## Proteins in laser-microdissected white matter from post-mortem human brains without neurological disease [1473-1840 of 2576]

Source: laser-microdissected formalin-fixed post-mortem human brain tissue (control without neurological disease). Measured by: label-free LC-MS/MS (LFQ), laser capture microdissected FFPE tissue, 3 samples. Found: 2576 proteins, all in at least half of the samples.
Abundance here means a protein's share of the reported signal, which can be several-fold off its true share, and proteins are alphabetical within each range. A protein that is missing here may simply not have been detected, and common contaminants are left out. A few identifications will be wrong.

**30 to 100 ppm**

| Gene name | Accession |
| --- | --- |
| AASDHPPT | Q9NRN7 |
| ABCA2 | Q9BZC7 |
| ABCB8 | Q9NUT2 |
| ABHD10 | Q9NUJ1 |
| ABHD17B | Q5VST6 |
| ACAA1 | P09110 |
| ACADM | P11310 |
| ACADSB | P45954 |
| ACOT9 | Q9Y305 |
| ACOX1 | Q15067 |
| ACTB | P60709 |
| ACTR1B | P42025 |
| ADAM22 | Q9P0K1 |
| ADAP1 | O75689 |
| AFG3L2 | Q9Y4W6 |
| AGL | P35573 |
| AGPAT1 | Q99943 |
| AGPAT4 | Q9NRZ5 |
| AGRN | O00468 |
| AHCYL2 | Q96HN2 |
| AIDA | Q96BJ3 |
| AIFM1 | O95831 |
| AKR1D1 | P51857 |
| ALDH3A2 | P51648 |
| AMDHD2 | Q9Y303 |
| AP1G1 | O43747 |
| AP1M1 | Q9BXS5 |
| AP3B2 | Q13367 |
| APBA1 | Q02410 |
| APEX1 | P27695 |
| APOO | Q9BUR5 |
| ARL2 | P36404 |
| ARL6IP1 | Q15041 |
| ASAH1 | Q13510 |
| ASMTL | O95671 |
| ASNS | P08243 |
| ASPSCR1 | Q9BZE9 |
| ATG3 | Q9NT62 |
| ATP2B1 | P20020 |
| ATP5MF | P56134 |
| ATP6V0A1 | Q93050 |
| ATXN10 | Q9UBB4 |
| AZGP1 | P25311 |
| BAG3 | O95817 |
| BAG6 | P46379 |
| BDH1 | Q02338 |
| BRSK1 | Q8TDC3 |
| BRSK2 | Q8IWQ3 |
| BUB3 | O43684 |
| C1QBP | Q07021 |
| C2CD5 | Q86YS7 |
| CAB39 | Q9Y376 |
| CADPS | Q9ULU8 |
| CAMK4 | Q16566 |
| CAMKK1 | Q8N5S9 |
| CAMKV | Q8NCB2 |
| CARMIL2 | Q6F5E8 |
| CDC42BPB | Q9Y5S2 |
| CDC5L | Q99459 |
| CDC73 | Q6P1J9 |
| CDK18 | Q07002 |
| CDS2 | O95674 |
| CHDH | Q8NE62 |
| CHMP1B | Q7LBR1 |
| CHN1 | P15882 |
| CKAP4 | Q07065 |
| CMTM5 | Q96DZ9 |
| CNDP1 | Q96KN2 |
| COASY | Q13057 |
| COPA | P53621 |
| COPB2 | P35606 |
| COPS5 | Q92905 |
| COPS7A | Q9UBW8 |
| COPS8 | Q99627 |
| CORO7 | P57737 |
| CP | P00450 |
| CPQ | Q9Y646 |
| CRAT | P43155 |
| CRTAC1 | Q9NQ79 |
| CSNK2B | P67870 |
| CTBP1 | Q13363 |
| CTSB | P07858 |
| CYRIA | Q9H0Q0 |
| CYTH3/CYTH2/CYTH1 | O43739 |
| DBNL | Q9UJU6 |
| DCLK2 | Q8N568 |
| DDRGK1 | Q96HY6 |
| DGKZ | Q13574 |
| DHRS7 | Q9Y394 |
| DIRAS1 | O95057 |
| DNAJB6 | O75190 |
| DOCK1 | Q14185 |
| DPP7 | Q9UHL4 |
| EDIL3 | O43854 |
| EIF3B | P55884 |
| EIF6 | P56537 |
| EMD | P50402 |
| EPN2 | O95208 |
| EPRS1 | P07814 |
| EPS15L1 | Q9UBC2 |
| ERMP1 | Q7Z2K6 |
| ESYT2 | A0FGR8 |
| ETF1 | P62495 |
| EXOC3 | O60645 |
| EXOC7 | Q9UPT5 |
| FAM107B | Q9H098 |
| FAM162A | Q96A26 |
| FAM177A1 | Q8N128 |
| FDXR | P22570 |
| FECH | P22830 |
| FKBP3 | Q00688 |
| FKBP8 | Q14318 |
| FLNA | P21333 |
| FLNB | O75369 |
| FLOT2 | Q14254 |
| FSD1 | Q9BTV5 |
| FSD1L | Q9BXM9 |
| FUBP3 | Q96I24 |
| FXR1 | P51114 |
| GAPVD1 | Q14C86 |
| GART | P22102 |
| GAS7 | O60861 |
| GATM | P50440 |
| GCDH | Q92947 |
| GJA1 | P17302 |
| GLRX | P35754 |
| GMPPB | Q9Y5P6 |
| GPHN | Q9NQX3 |
| GPT | P24298 |
| GRPEL1 | Q9HAV7 |
| GSK3B | P49841 |
| GSTZ1 | O43708 |
| HADH | Q16836 |
| HDDC2 | Q7Z4H3 |
| HIP1R | O75146 |
| HLA-A | P04439 |
| HMGB2 | P26583 |
| HNRNPF | P52597 |
| HSP90AB2P | Q58FF8 |
| HSPBP1 | Q9NZL4 |
| HTATIP2 | Q9BUP3 |
| IGBP1 | P78318 |
| ILF3 | Q12906 |
| ITGA6 | P23229 |
| ITPA | Q9BY32 |
| ITPK1 | Q13572 |
| KIAA1549 | Q9HCM3 |
| KIF1A | Q12756 |
| KIF5B | P33176 |
| KLC2 | Q9H0B6 |
| KPNA1 | P52294 |
| LAMA2 | P24043 |
| LAMP1 | P11279 |
| LCP1 | P13796 |
| LETM1 | O95202 |
| LGALS7 | P47929 |
| LGALSL | Q3ZCW2 |
| LIMCH1 | Q9UPQ0 |
| LMNB1 | P20700 |
| LMO7 | Q8WWI1 |
| LNPK | Q9C0E8 |
| LONP1 | P36776 |
| LRG1 | P02750 |
| LRRC57 | Q8N9N7 |
| LSS | P48449 |
| LYNX1 | P0DP58 |
| LYZ | P61626 |
| LZTFL1 | Q9NQ48 |
| MARK2 | Q7KZI7 |
| MCCC1 | Q96RQ3 |
| MCCC2 | Q9HCC0 |
| METAP2 | P50579 |
| MGST3 | O14880 |
| MOB1B/MOB1A | Q7L9L4 |
| MRI1 | Q9BV20 |
| MTAP | Q13126 |
| MTMR2 | Q13614 |
| MYDGF | Q969H8 |
| MYG1 | Q9HB07 |
| MYO6 | Q9UM54 |
| NACA | E9PAV3 |
| NANS | Q9NR45 |
| NAP1L1 | P55209 |
| NAPEPLD | Q6IQ20 |
| NBEA | Q8NFP9 |
| NCEH1 | Q6PIU2 |
| NCSTN | Q92542 |
| NDUFA11 | Q86Y39 |
| NDUFA4 | O00483 |
| NDUFA5 | Q16718 |
| NDUFA7 | O95182 |
| NDUFB1 | O75438 |
| NDUFS4 | O43181 |
| NDUFS7 | O75251 |
| NELL2 | Q99435 |
| NEO1 | Q92859 |
| NMT1 | P30419 |
| NPLOC4 | Q8TAT6 |
| NRBP2 | Q9NSY0 |
| NUDT16 | Q96DE0 |
| NUDT2 | P50583 |
| OCIAD1 | Q9NX40 |
| OGT | O15294 |
| OSBPL1A | Q9BXW6 |
| PACS1 | Q6VY07 |
| PAK3 | O75914 |
| PALM2AKAP2 | Q9Y2D5 |
| PCCA | P05165 |
| PCCB | P05166 |
| PDE1C | Q14123 |
| PDIA4 | P13667 |
| PDIA6 | Q15084 |
| PDK3 | Q15120 |
| PEX5L | Q8IYB4 |
| PFDN5 | Q99471 |
| PGAM5 | Q96HS1 |
| PHACTR1 | Q9C0D0 |
| PICALM | Q13492 |
| PIP4K2C | Q8TBX8 |
| PIP5K1C | O60331 |
| PIR | O00625 |
| PLXNB1 | O43157 |
| PNP | P00491 |
| POR | P16435 |
| PPFIA3 | O75145 |
| PPM1A | P35813 |
| PPM1B | O75688 |
| PPP2R5E | Q16537 |
| PPP3R1 | P63098 |
| PPP6C | O00743 |
| PPT1 | P50897 |
| PRDX4 | Q13162 |
| PREP | P48147 |
| PRKDC | P78527 |
| PRKRA | O75569 |
| PRPF19 | Q9UMS4 |
| PSMA2 | P25787 |
| PSMB7 | Q99436 |
| PSMC3 | P17980 |
| PSMC6 | P62333 |
| PSMD10 | O75832 |
| PSMD3 | O43242 |
| PSMD4 | P55036 |
| PSMD5 | Q16401 |
| PSMD8 | P48556 |
| PSMD9 | O00233 |
| PSME2 | Q9UL46 |
| PSPC1 | Q8WXF1 |
| PSPH | P78330 |
| PTK2B | Q14289 |
| PTPN23 | Q9H3S7 |
| QNG1 | Q5T6V5 |
| QPRT | Q15274 |
| RAB2B | Q8WUD1 |
| RAB4B | P61018 |
| RANGAP1 | P46060 |
| RAP1GAP | P47736 |
| RAP2B | P61225 |
| RASAL1 | O95294 |
| RBM14 | Q96PK6 |
| RBP1 | P09455 |
| RDH14 | Q9HBH5 |
| REPS2 | Q8NFH8 |
| RGN | Q15493 |
| RHOT1 | Q8IXI2 |
| RMDN3 | Q96TC7 |
| RNPEP | Q9H4A4 |
| RO60 | P10155 |
| RPL30 | P62888 |
| RPL35A | P18077 |
| RPL9 | P32969 |
| RPLP2 | P05387 |
| RPN1 | P04843 |
| RTRAF | Q9Y224 |
| SAR1A | Q9NR31 |
| SARNP | P82979 |
| SCAMP4 | Q969E2 |
| SCD5 | Q86SK9 |
| SCLY | Q96I15 |
| SCN2B | O60939 |
| SDR39U1 | Q9NRG7 |
| SEC24C | P53992 |
| SEC31A | O94979 |
| SF3B3 | Q15393 |
| SGTB | Q96EQ0 |
| SH3GL1 | Q99961 |
| SHMT2 | P34897 |
| SLC27A1 | Q6PCB7 |
| SLIRP | Q9GZT3 |
| SMAP1 | Q8IYB5 |
| SNAPIN | O95295 |
| SNRPD1 | P62314 |
| SNRPN/SNRPB | P63162 |
| SNX18 | Q96RF0 |
| SNX30 | Q5VWJ9 |
| SPARC | P09486 |
| SPARCL1 | Q14515 |
| SPTB | P11277 |
| SRP9 | P49458 |
| STARD7 | Q9NQZ5 |
| STOML2 | Q9UJZ1 |
| STRN | O43815 |
| STUB1 | Q9UNE7 |
| STXBP5 | Q5T5C0 |
| SYNCRIP | O60506 |
| SYP | P08247 |
| TAGLN2 | P37802 |
| TBC1D10B | Q4KMP7 |
| TBC1D15 | Q8TC07 |
| TBC1D24 | Q9ULP9 |
| TBCE | Q15813 |
| TECR | Q9NZ01 |
| TGM2 | P21980 |
| THOP1 | P52888 |
| TIGAR | Q9NQ88 |
| TIMM9 | Q9Y5J7 |
| TKFC | Q3LXA3 |
| TMEM256 | Q8N2U0 |
| TMEM33 | P57088 |
| TMX1 | Q9H3N1 |
| TNPO3 | Q9Y5L0 |
| TOP2B | Q02880 |
| TRAPPC5 | Q8IUR0 |
| TRIM28 | Q13263 |
| TSC22D4 | Q9Y3Q8 |
| TSG101 | Q99816 |
| TSTD1 | Q8NFU3 |
| UFD1 | Q92890 |
| USP11 | P51784 |
| VARS1 | P26640 |
| VPS26B | Q4G0F5 |
| VPS4B | O75351 |
| VXN | Q8TAG6 |
| WASL | O00401 |
| WDR47 | O94967 |
| WNK2 | Q9Y3S1 |
| XPO7 | Q9UIA9 |

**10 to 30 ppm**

| Gene name | Accession |
| --- | --- |
| ABCD3 | P28288 |
| ARMC10 | Q8N2F6 |
| B4GAT1 | O43505 |
| C1QC | P02747 |
| CERS1 | P27544 |
| CLASP1 | Q7Z460 |
| CPNE1 | Q99829 |
| CSNK2A2 | P19784 |
| EFTUD2 | Q15029 |
| EIF3A | Q14152 |
| EIF5 | P55010 |
| EXOC8 | Q8IYI6 |
| FERMT2 | Q96AC1 |
| GSTK1 | Q9Y2Q3 |
| LAMTOR1 | Q6IAA8 |
| MACROH2A2 | Q9P0M6 |
| NRBP1 | Q9UHY1 |
| PACS2 | Q86VP3 |
| PDAP1 | Q13442 |
| PPP1CC | P36873 |
| RAB3GAP2 | Q9H2M9 |
| RARS1 | P54136 |
| RTCA | O00442 |
| SRC | P12931 |
| SUOX | P51687 |
| SYNGR1 | O43759 |
| TARDBP | Q13148 |
| TINAGL1 | Q9GZM7 |
| TMX4 | Q9H1E5 |
| VPS33A | Q96AX1 |
| WDFY1 | Q8IWB7 |